**csnk2a1 (non-specific serine/threonine protein kinase) in Danio rerio**

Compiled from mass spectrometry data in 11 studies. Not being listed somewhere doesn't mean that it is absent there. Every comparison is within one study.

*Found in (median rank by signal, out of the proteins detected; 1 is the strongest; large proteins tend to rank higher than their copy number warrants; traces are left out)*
* sperm — no. 510 of 4700 (1 study)
* endothelial cells — no. 520 of 2000 (1 study)
* atrium — no. 1000 of 5300 (1 study)
* ventricle — no. 1100 of 5000 (1 study)
* eye — no. 880 of 2700 (1 study)
* larval trunk — no. 1400 of 5700 (1 study)
* gastrointestinal tract — no. 780 of 1700 (1 study)
* testis — no. 660 of 1100 (1 study)
* liver — no. 1600 of 5200 (1 study)
* embryo — no. 1600 of 3800 (1 study)
* PAC2 cells — no. 3800 of 6400 (1 study)

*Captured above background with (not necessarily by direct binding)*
* AHA-labeled (4 mM, 48 h) vs unlabeled control, in BONCAT (DBCO-agarose click) pull-downs from whole zebrafish larvae: 3.3× (n=3)